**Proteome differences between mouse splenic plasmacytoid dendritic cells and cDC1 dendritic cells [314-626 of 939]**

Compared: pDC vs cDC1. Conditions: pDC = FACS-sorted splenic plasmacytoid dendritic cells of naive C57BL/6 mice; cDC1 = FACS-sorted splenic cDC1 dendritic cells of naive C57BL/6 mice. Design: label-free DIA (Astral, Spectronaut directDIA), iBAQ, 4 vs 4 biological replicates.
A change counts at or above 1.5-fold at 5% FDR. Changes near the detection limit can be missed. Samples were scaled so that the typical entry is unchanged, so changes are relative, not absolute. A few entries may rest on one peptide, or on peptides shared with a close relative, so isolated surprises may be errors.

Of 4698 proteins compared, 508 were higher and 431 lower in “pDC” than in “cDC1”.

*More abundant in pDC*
Golgin subfamily A member 3 (Golga3)	2.8x, 4/4 agree, q=0.02
Sorting nexin-9 (Snx9)	2.8x, 4/4 agree, q=0.0007
Guanylate-binding protein 6 (Gbp6)	2.8x, 4/4 agree, q=0.03
Golgin subfamily A member 4 (Golga4)	2.8x, 4/4 agree, q=0.04
Myocyte-specific enhancer factor 2A (Mef2a)	2.8x, 4/4 agree, q=0.02
Microtubule-actin cross-linking factor 1, isoforms 1/2/3/4 (Macf1)	2.8x, 4/4 agree, q=0.001
Centrosomal protein of 41 kDa (Cep41)	2.8x, 4/4 agree, q=0.03
Ubiquitin carboxyl-terminal hydrolase MINDY-2 (Mindy2)	2.8x, 4/4 agree, q=0.04
Calcineurin B homologous protein 1 (Chp1)	2.7x, 4/4 agree, q=0.007
Delta(3,5)-Delta(2,4)-dienoyl-CoA isomerase, mitochondrial (Ech1)	2.7x, 4/4 agree, q=0.002
Stimulator of interferon genes protein (Sting1)	2.7x, 4/4 agree, q=0.001
FHF complex subunit HOOK interacting protein 2A (Fhip2a)	2.7x, 4/4 agree, q=0.002
Reticulocalbin-3 (Rcn3)	2.7x, 4/4 agree, q=0.04
Divergent protein kinase domain 2A (Dipk2a)	2.7x, 4/4 agree, q=0.05
Mitogen-activated protein kinase kinase kinase 5 (Map3k5)	2.7x, 4/4 agree, q=0.03
Spermine synthase (Sms)	2.7x, 4/4 agree, q=0.0008
MAP kinase-interacting serine/threonine-protein kinase 1 (Mknk1)	2.7x, 4/4 agree, q=0.004
Ubiquitin-like modifier-activating enzyme 5 (Uba5)	2.7x, 4/4 agree, q=0.03
Inositol polyphosphate 5-phosphatase K (Inpp5k)	2.7x, 4/4 agree, q=0.03
Solute carrier family 12 member 6 (Slc12a6)	2.7x, 4/4 agree, q=0.02
Rho-associated protein kinase 2 (Rock2)	2.7x, 4/4 agree, q=0.009
Bromodomain-containing protein 3 (Brd3)	2.6x, 4/4 agree, q=0.03
Long-chain fatty acid transport protein 4 (Slc27a4)	2.6x, 4/4 agree, q=0.02
Alpha-2-macroglobulin receptor-associated protein (Lrpap1)	2.6x, 4/4 agree, q=0.02
Lymphocyte antigen 86 (Ly86)	2.6x, 4/4 agree, q=0.002
G1/S-specific cyclin-D1 (Ccnd1)	2.6x, 4/4 agree, q=0.009
Protein FAM114A2 (Fam114a2)	2.6x, 4/4 agree, q=0.001
Intermembrane lipid transfer protein VPS13A (Vps13a)	2.6x, 4/4 agree, q=0.008
Differentially expressed in FDCP 6 (Def6)	2.6x, 4/4 agree, q=0.02
V-type proton ATPase subunit S1 (Atp6ap1)	2.6x, 4/4 agree, q=0.04
Putative protein-lysine deacylase ABHD14B (Abhd14b)	2.6x, 4/4 agree, q=0.01
Phosphatidylinositol 4,5-bisphosphate 3-kinase catalytic subunit delta isoform (Pik3cd)	2.6x, 4/4 agree, q=0.01
Electrogenic aspartate/glutamate antiporter SLC25A12, mitochondrial (Slc25a12)	2.6x, 4/4 agree, q=0.0002
Phospholipid-transporting ATPase IF (Atp11b)	2.6x, 4/4 agree, q=0.007
Protein phosphatase 1H (Ppm1h)	2.6x, 4/4 agree, q=0.005
Serine incorporator 3 (Serinc3)	2.6x, 4/4 agree, q=0.02
GATOR2 complex protein MIOS (Mios)	2.6x, 4/4 agree, q=0.02
Protein mono-ADP-ribosyltransferase PARP3 (Parp3)	2.6x, 4/4 agree, q=0.001
Transcription initiation factor TFIID subunit 3 (Taf3)	2.5x, 4/4 agree, q=0.04
Ribosomal protein S6 kinase alpha-4 (Rps6ka4)	2.5x, 4/4 agree, q=0.002
Golgi-resident adenosine 3',5'-bisphosphate 3'-phosphatase (Bpnt2)	2.5x, 4/4 agree, q=0.04
Regulator of G-protein signaling 18 (Rgs18)	2.5x, 4/4 agree, q=0.003
Fibronectin type-III domain-containing protein 3A (Fndc3a)	2.5x, 4/4 agree, q=0.005
Atlastin-2 (Atl2)	2.5x, 4/4 agree, q=0.02
Cytohesin-4 (Cyth4)	2.5x, 4/4 agree, q=0.003
Secernin-2 (Scrn2)	2.5x, 4/4 agree, q=0.01
Transgelin-3 (Tagln3)	2.5x, 4/4 agree, q=0.03
Hydroxymethylglutaryl-CoA lyase, mitochondrial (Hmgcl)	2.5x, 4/4 agree, q=0.04
Protein phosphatase 1F (Ppm1f)	2.5x, 4/4 agree, q=0.009
N-acetylneuraminate lyase (Npl)	2.5x, 4/4 agree, q=0.04
Rho-associated protein kinase 1 (Rock1)	2.5x, 4/4 agree, q=0.005
Anaphase-promoting complex subunit 2 (Anapc2)	2.5x, 4/4 agree, q=0.04
Endoribonuclease LACTB2 (Lactb2)	2.5x, 4/4 agree, q=0.01
Polypeptide N-acetylgalactosaminyltransferase 2 (Galnt2)	2.5x, 4/4 agree, q=0.007
Brefeldin A-inhibited guanine nucleotide-exchange protein 2 (Arfgef2)	2.5x, 4/4 agree, q=0.01
Iron-sulfur cluster co-chaperone protein HscB (Hscb)	2.5x, 4/4 agree, q=0.007
Lymphocyte antigen 6D (Ly6d)	2.5x, 4/4 agree, q=0.02
ADP-ribosylation factor GTPase-activating protein 3 (Arfgap3)	2.4x, 4/4 agree, q=0.007
Peroxisomal membrane protein PEX14 (Pex14)	2.4x, 4/4 agree, q=0.02
Holocytochrome c-type synthase (Hccs)	2.4x, 4/4 agree, q=0.01
Regulator of microtubule dynamics protein 3 (Rmdn3)	2.4x, 4/4 agree, q=0.04
Importin-9 (Ipo9)	2.4x, 4/4 agree, q=0.005
UV radiation resistance-associated protein (Uvrag)	2.4x, 4/4 agree, q=0.03
Protein Dr1 (Dr1)	2.4x, 4/4 agree, q=0.01
Cytochrome b-245 light chain (Cyba)	2.4x, 4/4 agree, q=0.008
Histone-lysine N-methyltransferase SETD7 (Setd7)	2.4x, 4/4 agree, q=0.02
Cytosolic 5'-nucleotidase 3A (Nt5c3a)	2.4x, 4/4 agree, q=0.007
Tyrosine-protein kinase JAK1 (Jak1)	2.4x, 4/4 agree, q=0.002
Tumor protein p53-inducible protein 11 (Trp53i11)	2.4x, 4/4 agree, q=0.007
Prostaglandin reductase 1 (Ptgr1)	2.4x, 4/4 agree, q=0.02
Pericentrin (Pcnt)	2.4x, 4/4 agree, q=0.04
UPF0696 protein C11orf68 homolog (Bles03)	2.4x, 4/4 agree, q=0.01
Histone-lysine N-methyltransferase KMT5C (Kmt5c)	2.4x, 4/4 agree, q=0.009
ER lumen protein-retaining receptor 1 (Kdelr1)	2.4x, 4/4 agree, q=0.03
Superkiller complex protein 3 (Skic3)	2.4x, 4/4 agree, q=0.004
Arsenite methyltransferase (As3mt)	2.4x, 4/4 agree, q=0.002
Pre-B-cell leukemia transcription factor-interacting protein 1 (Pbxip1)	2.3x, 4/4 agree, q=0.04
Signal transducer and activator of transcription 5A (Stat5a)	2.3x, 4/4 agree, q=0.02
MAP7 domain-containing protein 1 (Map7d1)	2.3x, 4/4 agree, q=0.005
C-type lectin domain family 12 member A (Clec12a)	2.3x, 4/4 agree, q=0.03
NAD(P) transhydrogenase, mitochondrial (Nnt)	2.3x, 4/4 agree, q=0.0007
Lysocardiolipin acyltransferase 1 (Lclat1)	2.3x, 4/4 agree, q=0.02
Signal transducing adapter molecule 1 (Stam)	2.3x, 4/4 agree, q=0.03
Ester hydrolase C11orf54 homolog (Q91V76)	2.3x, 4/4 agree, q=0.01
Oligoribonuclease, mitochondrial (Rexo2)	2.3x, 4/4 agree, q=0.001
AP-4 complex subunit sigma-1 (Ap4s1)	2.3x, 4/4 agree, q=0.03
Alpha-1,3/1,6-mannosyltransferase ALG2 (Alg2)	2.3x, 4/4 agree, q=0.004
Protein PML (Pml)	2.3x, 4/4 agree, q=0.004
Tricarboxylate transport protein, mitochondrial (Slc25a1)	2.3x, 4/4 agree, q=0.02
LRP chaperone MESD (Mesd)	2.3x, 4/4 agree, q=0.004
Protein diaphanous homolog 1 (Diaph1)	2.3x, 4/4 agree, q=0.002
Nucleoside diphosphate kinase, mitochondrial (Nme4)	2.3x, 4/4 agree, q=0.01
4'-phosphopantetheine phosphatase (Pank4)	2.3x, 4/4 agree, q=0.05
E9AHNAK nucleoprotein (desmoyokin) (Ahnak)	2.3x, 4/4 agree, q=0.003
U6 snRNA phosphodiesterase 1 (Usb1)	2.3x, 4/4 agree, q=0.02
GPI-anchor transamidase component PIGS (Pigs)	2.3x, 4/4 agree, q=0.05
Mucosa-associated lymphoid tissue lymphoma translocation protein 1 homolog (Malt1)	2.3x, 4/4 agree, q=0.006
Serine/threonine-protein phosphatase 2A 65 kDa regulatory subunit A beta isoform (Ppp2r1b)	2.3x, 4/4 agree, q=0.03
BOS complex subunit NCLN (Ncln)	2.2x, 4/4 agree, q=0.007
RAS guanyl-releasing protein 2 (Rasgrp2)	2.2x, 4/4 agree, q=0.03
F8FRY like transcription coactivator (Fryl)	2.2x, 4/4 agree, q=0.002
G3DnaJ heat shock protein family (Hsp40) member C13 (Dnajc13)	2.2x, 4/4 agree, q=0.003
Protein FAM107B (Fam107b)	2.2x, 4/4 agree, q=0.002
Elongator complex protein 2 (Elp2)	2.2x, 4/4 agree, q=0.04
ADP-ribosylation factor-like protein 6-interacting protein 4 (Arl6ip4)	2.2x, 4/4 agree, q=0.02
Kynureninase (Kynu)	2.2x, 4/4 agree, q=0.002
E9Q6Utrophin (Utrn)	2.2x, 4/4 agree, q=0.01
Acireductone dioxygenase (Adi1)	2.2x, 4/4 agree, q=0.05
Peroxiredoxin-5, mitochondrial (Prdx5)	2.2x, 4/4 agree, q=0.006
Toll-interacting protein (Tollip)	2.2x, 4/4 agree, q=0.004
Coiled-coil domain-containing protein 97 (Ccdc97)	2.2x, 4/4 agree, q=0.04
Son of sevenless homolog 1 (Sos1)	2.2x, 4/4 agree, q=0.04
Inositol 1,4,5-trisphosphate-gated calcium channel ITPR2 (Itpr2)	2.2x, 4/4 agree, q=0.005
3-phosphoinositide-dependent protein kinase 1 (Pdpk1)	2.2x, 4/4 agree, q=0.006
Myocyte-specific enhancer factor 2D (Mef2d)	2.1x, 4/4 agree, q=0.02
Protein LYRIC (Mtdh)	2.1x, 4/4 agree, q=0.003
D-3-phosphoglycerate dehydrogenase (Phgdh)	2.1x, 4/4 agree, q=0.002
Pyruvate dehydrogenase phosphatase regulatory subunit, mitochondrial (Pdpr)	2.1x, 4/4 agree, q=0.006
UBX domain-containing protein 6 (Ubxn6)	2.1x, 4/4 agree, q=0.01
Uroporphyrinogen decarboxylase (Urod)	2.1x, 4/4 agree, q=0.05
Peroxisomal carnitine O-octanoyltransferase (Crot)	2.1x, 4/4 agree, q=0.02
G protein-coupled receptor kinase 6 (Grk6)	2.1x, 4/4 agree, q=0.03
Peptidyl-prolyl cis-trans isomerase FKBP5 (Fkbp5)	2.1x, 4/4 agree, q=0.002
Cilia- and flagella-associated protein 20 (Cfap20)	2.1x, 4/4 agree, q=0.02
Rab5 GDP/GTP exchange factor (Rabgef1)	2.1x, 4/4 agree, q=0.04
Isobutyryl-CoA dehydrogenase, mitochondrial (Acad8)	2.1x, 4/4 agree, q=0.002
FAST kinase domain-containing protein 4 (Tbrg4)	2.1x, 4/4 agree, q=0.05
SUN domain-containing protein 1 (Sun1)	2.1x, 4/4 agree, q=0.05
Phosphoacetylglucosamine mutase (Pgm3)	2.1x, 4/4 agree, q=0.02
Protein DDI1 homolog 2 (Ddi2)	2.1x, 4/4 agree, q=0.001
Cullin-5 (Cul5)	2.1x, 4/4 agree, q=0.008
1,5-anhydro-D-fructose reductase (Akr1e2)	2.1x, 4/4 agree, q=0.007
SH2B adapter protein 2 (Sh2b2)	2x, 4/4 agree, q=0.04
Arylamine N-acetyltransferase 2 (Nat2)	2x, 4/4 agree, q=0.006
WD repeat-containing protein 81 (Wdr81)	2x, 4/4 agree, q=0.007
Protein transport protein Sec16A (Sec16a)	2x, 4/4 agree, q=0.02
Mitochondrial fission regulator 1-like (Mtfr1l)	2x, 4/4 agree, q=0.02
STAM-binding protein (Stambp)	2x, 4/4 agree, q=0.04
Farnesyl pyrophosphate synthase (Fdps)	2x, 4/4 agree, q=0.005
Vesicle-associated membrane protein 7 (Vamp7)	2x, 4/4 agree, q=0.04
Acetyl-CoA acetyltransferase, cytosolic (Acat2)	2x, 4/4 agree, q=0.02
Fructose-bisphosphate aldolase C (Aldoc)	2x, 4/4 agree, q=0.003
RNA-binding protein 47 (Rbm47)	2x, 4/4 agree, q=0.03
Arf-GAP with coiled-coil, ANK repeat and PH domain-containing protein 1 (Acap1)	2x, 4/4 agree, q=0.03
WASH complex subunit 5 (Washc5)	2x, 4/4 agree, q=0.02
Transcription initiation factor TFIID subunit 11 (Taf11)	2x, 4/4 agree, q=0.03
Ribosomal protein S6 kinase alpha-3 (Rps6ka3)	2x, 4/4 agree, q=0.001
U8 snoRNA-decapping enzyme (Nudt16)	2x, 4/4 agree, q=0.01
CTP synthase 2 (Ctps2)	2x, 4/4 agree, q=0.01
Succinate dehydrogenase assembly factor 1, mitochondrial (Sdhaf1)	2x, 4/4 agree, q=0.05
TraB domain-containing protein (Trabd)	2x, 4/4 agree, q=0.02
Maestro heat-like repeat-containing protein family member 1 (Mroh1)	2x, 4/4 agree, q=0.02
Protein kinase C delta type (Prkcd)	2x, 4/4 agree, q=0.001
Ras-related protein Rab-21 (Rab21)	2x, 4/4 agree, q=0.002
UMP-CMP kinase 2, mitochondrial (Cmpk2)	2x, 4/4 agree, q=0.02
A-kinase anchor protein 13 (Akap13)	2x, 4/4 agree, q=0.02
Acyl-coenzyme A diphosphatase NUDT19 (Nudt19)	2x, 4/4 agree, q=0.03

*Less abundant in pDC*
Cytochrome b5 (Cyb5a)	2.8x, 4/4 agree, q=0.002
Nucleosome assembly protein 1-like 1 (Nap1l1)	2.8x, 4/4 agree, q=0.0005
Multifunctional methyltransferase subunit TRM112-like protein (Trmt112)	2.8x, 4/4 agree, q=0.02
Ribosome biogenesis protein NSA2 homolog (Nsa2)	2.8x, 4/4 agree, q=0.04
Lysozyme C-1 (Lyz1)	2.8x, 4/4 agree, q=0.03
Solute carrier family 35 member E1 (Slc35e1)	2.8x, 4/4 agree, q=0.02
Protein unc-119 homolog B (Unc119b)	2.8x, 4/4 agree, q=0.007
Transcription factor JunD (Jund)	2.7x, 2/2 agree, q=0.04
DNA polymerase alpha subunit B (Pola2)	2.7x, 4/4 agree, q=0.008
Sodium/potassium-transporting ATPase subunit beta-3 (Atp1b3)	2.7x, 4/4 agree, q=0.004
Transcription and mRNA export factor ENY2 (Eny2)	2.7x, 4/4 agree, q=0.04
Formylglycine-generating enzyme (Sumf1)	2.7x, 4/4 agree, q=0.02
Protein disulfide-isomerase A5 (Pdia5)	2.7x, 4/4 agree, q=0.004
Structural maintenance of chromosomes protein 4 (Smc4)	2.7x, 4/4 agree, q=0.001
Transcription factor PU.1 (Spi1)	2.7x, 4/4 agree, q=0.003
Condensin-2 complex subunit G2 (Ncapg2)	2.7x, 4/4 agree, q=0.04
ATP synthase peripheral stalk subunit F6, mitochondrial (Atp5pf)	2.7x, 4/4 agree, q=0.007
Runt-related transcription factor 1 (Runx1)	2.6x, 4/4 agree, q=0.002
Splicing factor 3B subunit 5 (Sf3b5)	2.6x, 4/4 agree, q=0.02
Dehydrogenase/reductase SDR family member 1 (Dhrs1)	2.6x, 4/4 agree, q=0.01
NADH dehydrogenase [ubiquinone] 1 alpha subcomplex subunit 2 (Ndufa2)	2.6x, 4/4 agree, q=0.01
Ras-related protein Rab-27B (Rab27b)	2.6x, 4/4 agree, q=0.02
Ras-related protein Ral-A (Rala)	2.6x, 4/4 agree, q=0.0007
RCC1 and BTB domain-containing protein 2 (Rcbtb2)	2.6x, 4/4 agree, q=0.02
Protein CREG1 (Creg1)	2.6x, 4/4 agree, q=0.03
Structural maintenance of chromosomes protein 2 (Smc2)	2.6x, 4/4 agree, q=0.03
FYVE, RhoGEF and PH domain-containing protein 2 (Fgd2)	2.6x, 4/4 agree, q=0.0008
NADH dehydrogenase [ubiquinone] 1 subunit C2 (Ndufc2)	2.6x, 4/4 agree, q=0.02
H-2 class II histocompatibility antigen gamma chain (Cd74)	2.6x, 4/4 agree, q=0.002
Protein S100-A6 (S100a6)	2.6x, 4/4 agree, q=0.007
Annexin A6 (Anxa6)	2.6x, 4/4 agree, q=0.0006
DNA primase small subunit (Prim1)	2.6x, 4/4 agree, q=0.003
Galectin-related protein (Lgalsl)	2.5x, 4/4 agree, q=0.01
Diacylglycerol lipase-beta (Daglb)	2.5x, 2/2 agree, q=0.05
Tubulin beta-3 chain (Tubb3)	2.5x, 4/4 agree, q=0.05
Stathmin (Stmn1)	2.5x, 4/4 agree, q=0.0005
Nucleobindin-1 (Nucb1)	2.5x, 4/4 agree, q=0.01
Ornithine aminotransferase, mitochondrial (Oat)	2.5x, 4/4 agree, q=0.0007
Ribosome biogenesis protein BRX1 homolog (Brix1)	2.5x, 4/4 agree, q=0.0008
Protein unc-119 homolog A (Unc119)	2.5x, 4/4 agree, q=0.007
ATPase family AAA domain-containing protein 2 (Atad2)	2.5x, 4/4 agree, q=0.004
Uridine 5'-monophosphate synthase (Umps)	2.5x, 4/4 agree, q=0.0008
Peroxisomal acyl-coenzyme A oxidase 3 (Acox3)	2.5x, 4/4 agree, q=0.0008
Quinone oxidoreductase (Cryz)	2.5x, 4/4 agree, q=0.04
Nucleolar complex protein 3 homolog (Noc3l)	2.5x, 4/4 agree, q=0.01
Formin-binding protein 1 (Fnbp1)	2.5x, 4/4 agree, q=0.0006
Volume-regulated anion channel subunit LRRC8C (Lrrc8c)	2.5x, 4/4 agree, q=0.02
MOB kinase activator 1A (Mob1a)	2.5x, 4/4 agree, q=0.01
Deoxyuridine 5'-triphosphate nucleotidohydrolase (Dut)	2.5x, 4/4 agree, q=0.002
CCAAT/enhancer-binding protein zeta (Cebpz)	2.5x, 4/4 agree, q=0.007
Mitotic spindle assembly checkpoint protein MAD2A (Mad2l1)	2.4x, 4/4 agree, q=0.007
Leucine-rich repeat-containing protein 40 (Lrrc40)	2.4x, 4/4 agree, q=0.0009
Inositol-3-phosphate synthase 1 (Isyna1)	2.4x, 4/4 agree, q=0.0007
Coiled-coil domain-containing protein 86 (Ccdc86)	2.4x, 4/4 agree, q=0.002
cAMP-dependent protein kinase type II-alpha regulatory subunit (Prkar2a)	2.4x, 4/4 agree, q=0.001
Bromodomain adjacent to zinc finger domain protein 1A (Baz1a)	2.4x, 4/4 agree, q=0.002
Thrombospondin-1 (Thbs1)	2.4x, 4/4 agree, q=0.03
Interferon-activable protein 204 (Ifi204)	2.4x, 4/4 agree, q=0.001
Guanine nucleotide-binding protein G(I)/G(S)/G(O) subunit gamma-12 (Gng12)	2.4x, 4/4 agree, q=0.02
Carboxypeptidase M (Cpm)	2.4x, 3/3 agree, q=0.05
Alpha-N-acetylgalactosaminidase (Naga)	2.4x, 4/4 agree, q=0.001
Interferon regulatory factor 5 (Irf5)	2.4x, 4/4 agree, q=0.003
Stomatin (Stom)	2.3x, 4/4 agree, q=0.03
Tensin-3 (Tns3)	2.3x, 4/4 agree, q=0.003
Endonuclease domain-containing 1 protein (Endod1)	2.3x, 4/4 agree, q=0.003
Small ribosomal subunit protein eS21 (Rps21)	2.3x, 4/4 agree, q=0.005
Probable ATP-dependent RNA helicase DDX52 (Ddx52)	2.3x, 4/4 agree, q=0.005
CYFIP-related Rac1 interactor A (Cyria)	2.3x, 4/4 agree, q=0.007
Cytosolic acyl coenzyme A thioester hydrolase (Acot7)	2.3x, 4/4 agree, q=0.003
F-box only protein 50 (Nccrp1)	2.3x, 4/4 agree, q=0.04
Coiled-coil domain-containing protein 81 (Ccdc81)	2.3x, 2/2 agree, q=0.03
Interferon-inducible double-stranded RNA-dependent protein kinase activator A (Prkra)	2.3x, 4/4 agree, q=0.005
Pescadillo homolog (Pes1)	2.3x, 4/4 agree, q=0.001
Unconventional myosin-If (Myo1f)	2.2x, 4/4 agree, q=0.002
Nucleolar complex protein 2 homolog (Noc2l)	2.2x, 4/4 agree, q=0.04
Tubulin beta-4B chain (Tubb4b)	2.2x, 4/4 agree, q=0.001
Platelet factor 4 (Pf4)	2.2x, 4/4 agree, q=0.04
Histone acetyltransferase type B catalytic subunit (Hat1)	2.2x, 4/4 agree, q=0.01
DNA polymerase alpha catalytic subunit (Pola1)	2.2x, 3/3 agree, q=0.03
Tubulin beta-5 chain (Tubb5)	2.2x, 4/4 agree, q=0.005
Proliferating cell nuclear antigen (Pcna)	2.2x, 4/4 agree, q=0.0006
60S ribosome subunit biogenesis protein NIP7 homolog (Nip7)	2.2x, 4/4 agree, q=0.008
Guanine nucleotide exchange factor VAV3 (Vav3)	2.2x, 4/4 agree, q=0.005
Myeloid-associated differentiation marker (Myadm)	2.2x, 4/4 agree, q=0.01
Gamma-interferon-inducible lysosomal thiol reductase (Ifi30)	2.2x, 4/4 agree, q=0.001
Beta-hexosaminidase subunit beta (Hexb)	2.2x, 4/4 agree, q=0.01
Ig gamma-2A chain C region secreted form (P01864)	2.1x, 4/4 agree, q=0.04
Chitinase-like protein 3 (Chil3)	2.1x, 4/4 agree, q=0.02
UDP-glucuronosyltransferase 1A7 (Ugt1a7)	2.1x, 4/4 agree, q=0.02
Coiled-coil domain-containing protein 88B (Ccdc88b)	2.1x, 4/4 agree, q=0.004
FYVE, RhoGEF and PH domain-containing protein 3 (Fgd3)	2.1x, 4/4 agree, q=0.002
Cytochrome c oxidase subunit NDUFA4 (Ndufa4)	2.1x, 4/4 agree, q=0.05
Inosine-5'-monophosphate dehydrogenase 2 (Impdh2)	2.1x, 4/4 agree, q=0.001
IgG receptor FcRn large subunit p51 (Fcgrt)	2.1x, 4/4 agree, q=0.02
Tubulin alpha-3 chain (Tuba3a)	2.1x, 4/4 agree, q=0.008
Proteasome activator complex subunit 3 (Psme3)	2.1x, 4/4 agree, q=0.002
Elongation factor 1-alpha 1 (Eef1a1)	2.1x, 4/4 agree, q=0.01
Histone-binding protein RBBP7 (Rbbp7)	2.1x, 4/4 agree, q=0.002
Receptor-interacting serine/threonine-protein kinase 3 (Ripk3)	2.1x, 4/4 agree, q=0.02
Cytochrome c oxidase subunit 6C (Cox6c)	2.1x, 3/3 agree, q=0.04
Tubulin beta-2A chain (Tubb2a)	2.1x, 4/4 agree, q=0.006
Thioredoxin domain-containing protein 15 (Txndc15)	2.1x, 4/4 agree, q=0.03
Glutathione S-transferase omega-1 (Gsto1)	2x, 4/4 agree, q=0.005
Protein Niban 1 (Niban1)	2x, 4/4 agree, q=0.001
pre-rRNA 2'-O-ribose RNA methyltransferase FTSJ3 (Ftsj3)	2x, 4/4 agree, q=0.02
CDGSH iron-sulfur domain-containing protein 2 (Cisd2)	2x, 4/4 agree, q=0.02
Protein kinase C and casein kinase substrate in neurons protein 2 (Pacsin2)	2x, 4/4 agree, q=0.004
D-aminoacyl-tRNA deacylase 1 (Dtd1)	2x, 4/4 agree, q=0.02
U3 small nucleolar ribonucleoprotein protein IMP3 (Imp3)	2x, 4/4 agree, q=0.008
Peptidyl-prolyl cis-trans isomerase FKBP1A (Fkbp1a)	2x, 4/4 agree, q=0.05
Protein phosphatase 1M (Ppm1m)	2x, 4/4 agree, q=0.05
Ribosome production factor 2 homolog (Rpf2)	2x, 4/4 agree, q=0.01
Tubulin alpha-1B chain (Tuba1b)	2x, 4/4 agree, q=0.006
Poly(rC)-binding protein 1 (Pcbp1)	2x, 4/4 agree, q=0.007
Myb-binding protein 1A (Mybbp1a)	2x, 4/4 agree, q=0.003
Surfeit locus protein 6 (Surf6)	2x, 4/4 agree, q=0.002
Aflatoxin B1 aldehyde reductase member 2 (Akr7a2)	2x, 4/4 agree, q=0.003
Ras and Rab interactor 3 (Rin3)	2x, 4/4 agree, q=0.03
Large ribosomal subunit protein uL30-like 1 (Rpl7l1)	2x, 4/4 agree, q=0.02
Runt-related transcription factor 3 (Runx3)	2x, 4/4 agree, q=0.007
ERO1-like protein beta (Ero1b)	2x, 4/4 agree, q=0.03
Beta-enolase (Eno3)	2x, 4/4 agree, q=0.04
Transaldolase (Taldo1)	1.9x, 4/4 agree, q=0.01
Importin-8 (Ipo8)	1.9x, 4/4 agree, q=0.04
Importin subunit alpha-3 (Kpna4)	1.9x, 4/4 agree, q=0.007
Nucleolar protein 6 (Nol6)	1.9x, 4/4 agree, q=0.03
Alpha-actinin-1 (Actn1)	1.9x, 4/4 agree, q=0.008
TRAF-interacting protein with FHA domain-containing protein B (Tifab)	1.9x, 4/4 agree, q=0.01
Small nuclear ribonucleoprotein G (Snrpg)	1.9x, 4/4 agree, q=0.01
Integrin beta-1 (Itgb1)	1.9x, 4/4 agree, q=0.004
Importin-7 (Ipo7)	1.9x, 4/4 agree, q=0.003
DNA (cytosine-5)-methyltransferase 1 (Dnmt1)	1.9x, 4/4 agree, q=0.002
Tax1-binding protein 1 homolog (Tax1bp1)	1.9x, 4/4 agree, q=0.01
Actin, cytoplasmic 1 (Actb)	1.9x, 4/4 agree, q=0.003
3'-5' exoribonuclease 1 (Eri1)	1.9x, 4/4 agree, q=0.02
Dual specificity mitogen-activated protein kinase kinase 6 (Map2k6)	1.9x, 4/4 agree, q=0.01
E3 ubiquitin-protein ligase NEDD4 (Nedd4)	1.9x, 4/4 agree, q=0.02
Short-chain dehydrogenase/reductase family 9C member 7 (Sdr9c7)	1.9x, 4/4 agree, q=0.03
Phosducin-like protein 3 (Pdcl3)	1.9x, 4/4 agree, q=0.003
Ubiquitin-conjugating enzyme E2 N (Ube2n)	1.9x, 4/4 agree, q=0.006
DNA-directed RNA polymerases I and III subunit RPAC1 (Polr1c)	1.9x, 4/4 agree, q=0.03
ATP-dependent RNA helicase DDX18 (Ddx18)	1.9x, 4/4 agree, q=0.002
NHP2-like protein 1 (Snu13)	1.9x, 4/4 agree, q=0.01
Nucleolar and coiled-body phosphoprotein 1 (Nolc1)	1.9x, 4/4 agree, q=0.003
Large ribosomal subunit protein eL21 (Rpl21)	1.9x, 4/4 agree, q=0.02
Cytosolic purine 5'-nucleotidase (Nt5c2)	1.9x, 4/4 agree, q=0.02
Pumilio homolog 3 (Pum3)	1.9x, 4/4 agree, q=0.004
Alpha-mannosidase 2 (Man2a1)	1.9x, 4/4 agree, q=0.03
Vacuolar protein sorting-associated protein 28 homolog (Vps28)	1.9x, 4/4 agree, q=0.01
Glycosylated lysosomal membrane protein (Glmp)	1.8x, 4/4 agree, q=0.03
RNA-binding protein Raly (Raly)	1.8x, 4/4 agree, q=0.009
Beta-hexosaminidase subunit alpha (Hexa)	1.8x, 4/4 agree, q=0.007
Ribosome biogenesis regulatory protein homolog (Rrs1)	1.8x, 4/4 agree, q=0.008
Neutrophil cytosol factor 4 (Ncf4)	1.8x, 4/4 agree, q=0.04
Actin, alpha cardiac muscle 1 (Actc1)	1.8x, 4/4 agree, q=0.04
Protein RRP5 homolog (Pdcd11)	1.8x, 4/4 agree, q=0.02